Akap2, A-kinase anchor protein 2, Rattus norvegicus

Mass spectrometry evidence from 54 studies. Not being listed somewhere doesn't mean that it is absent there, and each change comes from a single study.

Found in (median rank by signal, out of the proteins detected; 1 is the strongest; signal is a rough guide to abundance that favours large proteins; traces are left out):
* lung | #310 of 5100 (3 studies, 240 to 830)
* primitive heart tube | #470 of 7100 (1 study)
* cardiomyocytes | #430 of 3000 (3 studies, 220 to 860)
* glomerulus | #740 of 6200 (1 study)
* kidney tubules | #770 of 5900 (1 study)
* left atrium | #1000 of 5600 (1 study)
* kidney | #850 of 4000 (6 studies, 590 to 860)
* right atrium | #1000 of 5700 (1 study)
* cardiac fibroblasts | #740 of 2800 (1 study)
* heart ventricle | #690 of 2100 (1 study)
* frontal cortex | #1100 of 5800 (2 studies, 700 to 1600)
* heart | #890 of 3200 (10 studies, middle half 680 to 1300)
* heart primordium | #1400 of 7200 (1 study)
* left ventricle | #1200 of 5400 (1 study)
* right ventricle | #1200 of 5300 (1 study)
* neurointermediate lobe of pituitary | #1600 of 7400 (2 studies, 1400 to 1700)
* thymus | #1300 of 3800 (1 study)
* cerebellum molecular layer | #1500 of 5100 (1 study)
* Sertoli cells | #1600 of 4400 (1 study)
* bone marrow mesenchymal stromal cells | #2200 of 7300 (1 study)
* cerebellar white matter | #1800 of 4900 (1 study)
* urine | #1100 of 1900 (1 study)
* skeletal muscle | #1500 of 3400 (1 study)
* brain | #1500 of 3400 (4 studies, 540 to 3000)
* medial prefrontal cortex | #1800 of 4500 (1 study)
* spleen | #1400 of 2600 (1 study)
* hippocampus | #1900 of 4400 (7 studies, 830 to 3200)
* heart left ventricle | #1700 of 3400 (3 studies, 1700 to 1800)
* nucleus accumbens | #2100 of 4600 (1 study)
* liver | #2000 of 3500 (6 studies, 1200 to 3500)
* lateral septum | #2100 of 3800 (1 study)
* testis | #2000 of 2900 (3 studies, 1800 to 2600)
* submandibular gland | #2600 of 4700 (1 study)
* medial amygdala | #2600 of 4500 (1 study)
* NR8383 cells | #3400 of 6000 (1 study)

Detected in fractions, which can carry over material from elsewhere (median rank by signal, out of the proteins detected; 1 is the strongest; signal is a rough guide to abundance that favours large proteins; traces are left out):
* right ventricle, mitochondria | #570 of 2500 (1 study)
* frontal cortex, synaptosomes | #1800 of 6700 (1 study)

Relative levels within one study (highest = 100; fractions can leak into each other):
* lung 100, kidney 49, heart 19, spleen 7, down to testis 4
* lung 100, kidney 42, skeletal muscle 15, testis 7

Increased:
* 3 days of differentiation vs undifferentiated myoblasts [membrane-enriched fraction of rat L6 myoblast cell line differentiated into myotubes]: 1.5-fold (n=3)
* 7-day myotubes vs undifferentiated myoblasts [membrane-enriched fraction of rat L6 myoblast cell line differentiated into myotubes]: 1.5-fold (n=3)
* ZSF1 obese HFpEF vs WKY control [liver of rats]: 1.7-fold (n=5)

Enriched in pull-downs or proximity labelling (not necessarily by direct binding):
* AKAP2 immunoprecipitation vs control IgG [anti-AKAP2 immunoprecipitations from primary rat cardiac fibroblasts]: 690-fold (n=3)

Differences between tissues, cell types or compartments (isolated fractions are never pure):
* C6 glioma cells vs astrocytes [Rattus norvegicus]: quantified only in Astrocytes alone (n=11)
* lung vs kidney [Rattus norvegicus]: 2.2-fold higher (n=4)
* leg muscle vs kidney [Rattus norvegicus]: 2.6-fold lower (n=4)
* testis vs kidney [Rattus norvegicus]: 5.5-fold lower (n=4)

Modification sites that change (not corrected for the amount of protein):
* S120 phosphorylation (F1LPQ9): tacrolimus vs DMSO/PEG vehicle [kidney of Wistar rats]: 1.5-fold higher (n=5)
* S122 phosphorylation (Q5U301): hyperosmotic stress vs untreated [differentiated rat L6 myotubes]: 2.3-fold higher (n=3)
* S27 phosphorylation (Q5U301): hyperosmotic stress vs untreated [differentiated rat L6 myotubes]: 3-fold lower (n=3)
* S31 phosphorylation (Q5U301): hyperosmotic stress vs untreated [differentiated rat L6 myotubes]: 3-fold lower (n=3)
* S758 phosphorylation (F1LPQ9): tacrolimus vs DMSO/PEG vehicle [kidney of Wistar rats]: 1.4-fold lower (n=5)